## cathepsin Z precursor (NP_001116576.1) in Sus scrofa

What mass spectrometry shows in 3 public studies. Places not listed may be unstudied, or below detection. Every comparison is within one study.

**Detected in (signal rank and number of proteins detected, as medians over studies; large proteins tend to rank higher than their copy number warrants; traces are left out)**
  skeletal muscle  rank 930 of 2100 (1 study)
  heart  rank 1200 of 1700 (1 study)
  muscle satellite cells  rank 1800 of 2700 (1 study)

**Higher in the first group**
  DMD exon 52 deletion vs wild type, younger than 1 week — skeletal muscle of domestic pigs — 4× (n=4)